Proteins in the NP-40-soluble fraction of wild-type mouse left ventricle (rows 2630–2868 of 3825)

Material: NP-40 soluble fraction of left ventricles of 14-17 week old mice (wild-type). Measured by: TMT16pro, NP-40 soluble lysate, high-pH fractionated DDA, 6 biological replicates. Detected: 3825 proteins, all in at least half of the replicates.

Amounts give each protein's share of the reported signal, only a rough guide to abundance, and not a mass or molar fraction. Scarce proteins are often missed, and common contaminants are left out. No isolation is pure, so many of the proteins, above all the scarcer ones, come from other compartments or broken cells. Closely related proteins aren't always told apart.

symbol	protein name	abundance (ppm)	known location
Mrps2	Small ribosomal subunit protein uS2m	18	mitochondrion
Aamp	Angio-associated migratory protein	18	
Ablim2	Actin-binding LIM protein 2	18	cytoplasm
Perm1	PGC-1 and ERR-induced regulator in muscle protein 1	18	cytoplasm and nucleus
Cuedc1	CUE domain-containing protein 1	18	
Snrpb	Small nuclear ribonucleoprotein-associated protein B	18	cytoplasm and cytosol
Gnaq	Guanine nucleotide-binding protein G(q) subunit alpha	18	cell membrane and Golgi
Cd81	CD81 antigen	18	cell membrane and basolateral cell membrane
Ptpmt1	Phosphatidylglycerophosphatase and protein-tyrosine phosphatase 1	18	mitochondrion
Dtd2	D-aminoacyl-tRNA deacylase 2	17	cytoplasm
Plod3	Multifunctional procollagen lysine hydroxylase and glycosyltransferase LH3	17	rough endoplasmic reticulum and endoplasmic reticulum
Fem1aa	Protein fem-1 homolog A-A	17	mitochondrion and cytoplasm
Lmbrd2	G-protein coupled receptor-associated protein LMBRD2	17	cell membrane
Chmp6	Charged multivesicular body protein 6	17	endomembrane system and endosome membrane
Krt8	Keratin, type II cytoskeletal 8	17	cytoplasm and nucleus
Sts	Steryl-sulfatase	17	microsome membrane and endoplasmic reticulum
Angel2	Protein angel homolog 2	17	
Fmr1	Fragile X messenger ribonucleoprotein 1	17	cytoplasm and cytoplasmic ribonucleoprotein granule
Naa35	N-alpha-acetyltransferase 35, NatC auxiliary subunit	17	cytoplasm
Bag5	BAG family molecular chaperone regulator 5	17	
Rangap1	Ran GTPase-activating protein 1	17	cytoplasm and nucleus
Use1	Vesicle transport protein USE1	17	endoplasmic reticulum
Klhdc4	Kelch domain-containing protein 4	17	
Mtrf1l	Peptide chain release factor 1-like, mitochondrial	17	mitochondrion
Aprt	Adenine phosphoribosyltransferase	17	cytoplasm
Rbm15	RNA-binding protein 15	17	nucleus and nucleoplasm
Trappc3	Trafficking protein particle complex subunit 3	17	Golgi and endoplasmic reticulum
Ranbp3	Ran-binding protein 3	17	cytoplasm and nucleus
Loxl2	Lysyl oxidase homolog 2	17	secreted and extracellular space
Scyl2	SCY1-like protein 2	17	cytoplasmic vesicle and clathrin-coated vesicle
Pex3	Peroxisomal biogenesis factor 3	17	peroxisome
Vipas39	Spermatogenesis-defective protein 39 homolog	17	cytoplasm and cytoplasmic vesicle
Nop16	Nucleolar protein 16	17	nucleus and nucleolus
Mrps17	Small ribosomal subunit protein uS17m	17	mitochondrion
Pars2	Probable proline--tRNA ligase, mitochondrial	17	mitochondrion
Snx7	Sorting nexin-7	17	early endosome membrane
Klhl31	Kelch-like protein 31	17	
Lyrm1	LYR motif-containing protein 1	17	
Col4a1	Collagen alpha-1(IV) chain	17	secreted and extracellular space
Nostrin	Nostrin	17	cell membrane and cytoplasmic vesicle
Itch	E3 ubiquitin-protein ligase Itchy	17	cell membrane and cytoplasm
Tnks1bp1	182 kDa tankyrase-1-binding protein	17	nucleus and cytoplasm
Mydgf	Myeloid-derived growth factor	17	secreted and endoplasmic reticulum
Dnajc10	DnaJ homolog subfamily C member 10	17	endoplasmic reticulum
Dab2ip	Disabled homolog 2-interacting protein	17	cytoplasm and cell membrane
Wdr48	WD repeat-containing protein 48	17	nucleus and cytoplasm
Pus1	Pseudouridylate synthase 1 homolog	17	nucleus and cytoplasm
Parp12	Protein mono-ADP-ribosyltransferase PARP12	17	nucleus and Golgi
Mettl17	Ribosome assembly protein METTL17, mitochondrial	17	mitochondrion
Itih5	Inter-alpha-trypsin inhibitor heavy chain H5	17	secreted
Ncbp1	Nuclear cap-binding protein subunit 1	17	nucleus and cytoplasm
Dtx3l	E3 ubiquitin-protein ligase DTX3L	17	cytoplasm and nucleus
Nmral1	NmrA-like family domain-containing protein 1	17	cytoplasm and perinuclear region
Armc8	Armadillo repeat-containing protein 8	16	nucleus and cytoplasm
Rabl6	Rab-like protein 6	16	nucleus and cytoplasm
Hax1	HCLS1-associated protein X-1	16	mitochondrion and endoplasmic reticulum
C1qb	Complement C1q subcomponent subunit B	16	secreted and cell surface
Kif21a	Kinesin-like protein KIF21A	16	cytoplasm and cytoskeleton
Prrc1	Protein PRRC1	16	Golgi and cytoplasm
F5	Coagulation factor V	16	secreted
Mapk14	Mitogen-activated protein kinase 14	16	cytoplasm and nucleus
Emp2	Epithelial membrane protein 2	16	Golgi and cell membrane
Cdc27	Cell division cycle protein 27 homolog	16	nucleus and cytoplasm
Tom1	Target of Myb1 membrane trafficking protein	16	cytoplasm and endosome membrane
Pcmtd1	Protein-L-isoaspartate O-methyltransferase domain-containing protein 1	16	cytoplasm and membrane
Apex1	DNA repair nuclease/redox regulator APEX1	16	nucleus and nucleolus
Aasdhppt	L-aminoadipate-semialdehyde dehydrogenase-phosphopantetheinyl transferase	16	cytoplasm and cytosol
Tmem43	Transmembrane protein 43	16	endoplasmic reticulum and nucleus
Ecsit	Evolutionarily conserved signaling intermediate in Toll pathway, mitochondrial	16	cytoplasm and nucleus
Arhgap12	Rho GTPase-activating protein 12	16	
Nrp1	Neuropilin-1	16	mitochondrion and cell membrane
Atxn2l	Ataxin-2-like protein	16	membrane and cytoplasm
Wars2	Tryptophan--tRNA ligase, mitochondrial	16	mitochondrion
Il16	Pro-interleukin-16	16	secreted and cytoplasm
Ptpn23	Tyrosine-protein phosphatase non-receptor type 23	16	nucleus and cytoplasm
Epdr1	Mammalian ependymin-related protein 1	16	lysosome and secreted
Ppt1	Palmitoyl-protein thioesterase 1	16	lysosome and secreted
Ccdc22	Coiled-coil domain-containing protein 22	16	endosome and cytoplasm
Atp11a	Phospholipid-transporting ATPase IH	16	cell membrane and early endosome
Tfip11	Tuftelin-interacting protein 11	16	cytoplasm and nucleus
Tsn	Translin	16	cytoplasm and nucleus
Pald1	Paladin	16	cytoplasm and cytosol
Glrx5	Glutaredoxin-related protein 5, mitochondrial	16	mitochondrion
Lum	Lumican	16	secreted and extracellular space
Actbl2	Beta-actin-like protein 2	16	cytoplasm and cytoskeleton
Mknk1	MAP kinase-interacting serine/threonine-protein kinase 1	16	
Bpnt2	Golgi-resident adenosine 3',5'-bisphosphate 3'-phosphatase	16	Golgi
Rela	Transcription factor p65	16	nucleus and cytoplasm
Epm2aip1	EPM2A-interacting protein 1	16	endoplasmic reticulum
Osbpl2	Oxysterol-binding protein-related protein 2	16	cytoplasm and cytosol
Naalad2	N-acetylated-alpha-linked acidic dipeptidase 2	16	cell membrane
Adprh	ADP-ribosylhydrolase ARH1	16	
Uevld	Ubiquitin-conjugating enzyme E2 variant 3	16	
Washc5	WASH complex subunit 5	16	cytoplasm and cytosol
Dock9	Dedicator of cytokinesis protein 9	16	endomembrane system
Efl1	Elongation factor-like GTPase 1	16	
Fetub	Fetuin-B	16	secreted
Thnsl2	Threonine synthase-like 2	16	
Fcho2	F-BAR domain only protein 2	16	membrane and clathrin-coated pit
Slc29a1	Equilibrative nucleoside transporter 1	16	basolateral cell membrane and apical cell membrane
Mrpl46	Large ribosomal subunit protein mL46	16	mitochondrion
Ap3m1	AP-3 complex subunit mu-1	16	Golgi and cytoplasmic vesicle membrane
Asns	Asparagine synthetase [glutamine-hydrolyzing]	16	
Atg7	Ubiquitin-like modifier-activating enzyme ATG7	16	cytoplasm and preautophagosomal structure
Dnaaf10	Dynein axonemal assembly factor 10	16	dynein axonemal particle
Pde3a	cGMP-inhibited 3',5'-cyclic phosphodiesterase 3A	16	membrane and cytoplasm
Abcb7	Iron-sulfur clusters transporter ABCB7, mitochondrial	16	mitochondrion
Larp4	La-related protein 4	16	cytoplasm and stress granule
Cnpy3	Protein canopy homolog 3	16	endoplasmic reticulum
Plekhm2	Pleckstrin homology domain-containing family M member 2	16	cytoplasm and lysosome
Gstp1	Glutathione S-transferase P 1	16	cytoplasm and mitochondrion
Tbk1	Serine/threonine-protein kinase TBK1	16	cytoplasm
Mtrf1	Peptide chain release factor 1, mitochondrial	15	mitochondrion
Cfd	Complement factor D	15	secreted
Naga	Alpha-N-acetylgalactosaminidase	15	lysosome
Pik3c2b	Phosphatidylinositol-4-phosphate 3-kinase catalytic subunit type 2 beta	15	
Rnmt	mRNA cap guanine-N(7) methyltransferase	15	nucleus
Ighv4-1	Immunoglobulin heavy variable 4-1	15	
Lactb	Serine beta-lactamase-like protein LACTB, mitochondrial	15	mitochondrion
Tbc1d17	TBC1 domain family member 17	15	cytoplasmic vesicle and autophagosome
Syk	Tyrosine-protein kinase SYK	15	cell membrane and cytoplasm
Cybc1	Cytochrome b-245 chaperone 1	15	endoplasmic reticulum
Scn5a	Sodium channel protein type 5 subunit alpha	15	cell membrane and cytoplasm
Cnbp	CCHC-type zinc finger nucleic acid binding protein	15	nucleus and cytoplasm
Cbx3	Chromobox protein homolog 3	15	nucleus
Comt	Catechol O-methyltransferase	15	cytoplasm and cell membrane
Homer2	Homer protein homolog 2	15	cytoplasm and cell membrane
P18528	Ig heavy chain V region 6.96	15	
Thyn1	Thymocyte nuclear protein 1	15	nucleus
Lasp1	LIM and SH3 domain protein 1	15	cytoplasm and cell cortex
Nat10	RNA cytidine acetyltransferase	15	nucleus and nucleolus
P4ha2	Prolyl 4-hydroxylase subunit alpha-2	15	endoplasmic reticulum
Zmpste24	CAAX prenyl protease 1 homolog	15	endoplasmic reticulum and nucleus
Dnajc19	Mitochondrial import inner membrane translocase subunit TIM14	15	mitochondrion
Ikbip	Inhibitor of nuclear factor kappa-B kinase-interacting protein	15	endoplasmic reticulum
Tp53bp1	TP53-binding protein 1	15	nucleus and chromosome
Gna11	Guanine nucleotide-binding protein subunit alpha-11	15	cell membrane and cytoplasm
Elp1	Elongator complex protein 1	15	cytoplasm and nucleus
Dtd1	D-aminoacyl-tRNA deacylase 1	15	nucleus and cytoplasm
Nqo2	Ribosyldihydronicotinamide dehydrogenase [quinone]	15	cytoplasm
Myh10	Myosin-10	15	cell projection and lamellipodium
Tmf1	TATA element modulatory factor	15	cytoplasm and nucleus
Pisd	Phosphatidylserine decarboxylase proenzyme, mitochondrial	15	mitochondrion and cytoplasm
Ctsz	Cathepsin Z	15	lysosome
Anapc4	Anaphase-promoting complex subunit 4	15	nucleus
Dusp3	Dual specificity protein phosphatase 3	15	nucleus and cytoplasm
Cpne2	Copine-2	15	cytoplasm and nucleus
Ppil4	Peptidyl-prolyl cis-trans isomerase-like 4	15	nucleus
Q6PIU9	Uncharacterized protein FLJ45252 homolog	15	
Ssr4	Translocon-associated protein subunit delta	15	endoplasmic reticulum
Myof	Myoferlin	15	cell membrane and nucleus
Vti1a	Vesicle transport through interaction with t-SNAREs homolog 1A	15	Golgi
Lmod3	Leiomodin-3	15	cytoplasm and myofibril
Ccdc186	Coiled-coil domain-containing protein 186	15	
Tppp	Tubulin polymerization-promoting protein	15	Golgi and cytoplasm
E0CYV9	Uncharacterized protein C4orf54 homolog	15	
Akap8	A-kinase anchor protein 8	15	nucleus and nucleolus
Ppl	Periplakin	15	cell junction and desmosome
Copz2	Coatomer subunit zeta-2	15	cytoplasm and cytosol
Rps28	Small ribosomal subunit protein eS28	15	cytoplasm and cytosol
Aimp1	Aminoacyl tRNA synthase complex-interacting multifunctional protein 1	15	nucleus and cytoplasm
Stn1	CST complex subunit STN1	15	nucleus and chromosome
Cad	Multifunctional protein CAD	15	cytoplasm and nucleus
Myef2	Myelin expression factor 2	15	nucleus
Akr1b8	Aldose reductase-related protein 2	15	cytoplasm
Nudt18	8-oxo-dGDP phosphatase NUDT18	15	
Pip4k2a	Phosphatidylinositol 5-phosphate 4-kinase type-2 alpha	15	cell membrane and nucleus
Hdhd3	Haloacid dehalogenase-like hydrolase domain-containing protein 3	15	
Nudt5	ADP-sugar pyrophosphatase	15	nucleus
Uap1	UDP-N-acetylhexosamine pyrophosphorylase	15	cytoplasm and cytosol
Ppp2r5c	Serine/threonine-protein phosphatase 2A 56 kDa regulatory subunit gamma isoform	14	nucleus and chromosome
Kcmf1	E3 ubiquitin-protein ligase KCMF1	14	cytoplasm and late endosome
Dnajb6	DnaJ homolog subfamily B member 6	14	cytoplasm and perinuclear region
Cnot10	CCR4-NOT transcription complex subunit 10	14	cytoplasm and nucleus
Ndufb5	NADH dehydrogenase [ubiquinone] 1 beta subcomplex subunit 5, mitochondrial	14	mitochondrion
Yod1	Ubiquitin thioesterase OTU1	14	cytoplasm
Ppat	Amidophosphoribosyltransferase	14	
Rab22a	Ras-related protein Rab-22A	14	endosome membrane and cell membrane
Lrrfip2	Leucine-rich repeat flightless-interacting protein 2	14	
Mcf2l	Guanine nucleotide exchange factor DBS	14	cytoplasm and cell membrane
Eloa	Elongin-A	14	nucleus
Tmem126a	Transmembrane protein 126A	14	mitochondrion
Lypla1	Acyl-protein thioesterase 1	14	cytoplasm and cell membrane
Dus3l	tRNA-dihydrouridine(47) synthase [NAD(P)(+)]-like	14	
Pcsk6	Proprotein convertase subtilisin/kexin type 6	14	
Relch	RAB11-binding protein RELCH	14	recycling endosome and Golgi
Wdr45b	WD repeat domain phosphoinositide-interacting protein 3	14	preautophagosomal structure and lysosome
Rnf114	E3 ubiquitin-protein ligase RNF114	14	cytoplasm and nucleus
Abcb6	ATP-binding cassette sub-family B member 6	14	cell membrane and mitochondrion
Ptprm	Receptor-type tyrosine-protein phosphatase mu	14	cell membrane
Scaf4	SR-related and CTD-associated factor 4	14	nucleus
Pex6	Peroxisomal ATPase PEX6	14	cytoplasm and cytosol
Gucy1a1	Guanylate cyclase soluble subunit alpha-1	14	cytoplasm
Pnkd	Probable thioesterase PNKD	14	cell membrane and mitochondrion
Mrc2	C-type mannose receptor 2	14	membrane
Cstf1	Cleavage stimulation factor subunit 1	14	nucleus
Rabac1	Prenylated Rab acceptor protein 1	14	cell membrane and cytoplasm
Rapgef3	Rap guanine nucleotide exchange factor 3	14	cytoplasm and membrane
Atxn10	Ataxin-10	14	cytoplasm and perinuclear region
Dennd4b	DENN domain-containing protein 4B	14	Golgi
Prph	Peripherin	14	cytoplasm and cytoskeleton
Lifr	Leukemia inhibitory factor receptor	14	cell membrane and secreted
Crnkl1	Crooked neck-like protein 1	14	nucleus
Gfpt1	Glutamine--fructose-6-phosphate aminotransferase [isomerizing] 1	14	
Anpep	Aminopeptidase N	14	cell membrane
Lgals9	Galectin-9	14	cytoplasm and nucleus
Wdr77	Methylosome protein WDR77	14	nucleus and cytoplasm
Agpat2	1-acyl-sn-glycerol-3-phosphate acyltransferase beta	14	endoplasmic reticulum
Hspa13	Heat shock 70 kDa protein 13	14	microsome and endoplasmic reticulum
2700097O09Rik	RIKEN cDNA 2700097O09 gene	14	
Lypla2	Acyl-protein thioesterase 2	14	cytoplasm
Uchl5	Ubiquitin carboxyl-terminal hydrolase isozyme L5	14	cytoplasm and nucleus
Trim63	E3 ubiquitin-protein ligase TRIM63	14	cytoplasm and nucleus
Tmed3	Transmembrane emp24 domain-containing protein 3	14	endoplasmic reticulum and Golgi
Irak1	Interleukin-1 receptor-associated kinase 1	14	cytoplasm and nucleus
Diaph2	Protein diaphanous homolog 2	14	
Fam98c	Family with sequence similarity 98, member C	14	
Uck2	Uridine-cytidine kinase 2	14	
Iws1	Protein IWS1 homolog	14	nucleus
Man2c1	Alpha-mannosidase 2C1	13	cytoplasm
Zc3hc1	Zinc finger C3HC-type protein 1	13	nucleus
Rmdn3	Regulator of microtubule dynamics protein 3	13	mitochondrion and cytoplasm
Plscr1	Phospholipid scramblase 1	13	cell membrane and nucleus
Snx18	Sorting nexin-18	13	endomembrane system and endosome membrane
Akr1e2	1,5-anhydro-D-fructose reductase	13	cytoplasm
Ighv1-76	Immunoglobulin heavy variable 1-76	13	
Ucp3	Putative mitochondrial transporter UCP3	13	mitochondrion
Dhodh	Dihydroorotate dehydrogenase (quinone), mitochondrial	13	mitochondrion
Zdhhc17	Palmitoyltransferase ZDHHC17	13	Golgi and cytoplasmic vesicle membrane
Dis3l2	DIS3-like exonuclease 2	13	cytoplasm and p-body
Vps8	Vacuolar protein sorting-associated protein 8 homolog	13	
Maged2	MAGE family member D2	13	
Rxra	Retinoic acid receptor RXR-alpha	13	nucleus and cytoplasm
Ppp1r7	Protein phosphatase 1 regulatory subunit 7	13	nucleus
Hexb	Beta-hexosaminidase subunit beta	13	lysosome and cytoplasmic vesicle
Irf3	Interferon regulatory factor 3	13	cytoplasm and nucleus
Gmppb	Mannose-1-phosphate guanylyltransferase catalytic subunit beta	13	cytoplasm
Ccn2	CCN family member 2	13	secreted and extracellular space
Cpt1a	Carnitine O-palmitoyltransferase 1, liver isoform	13	mitochondrion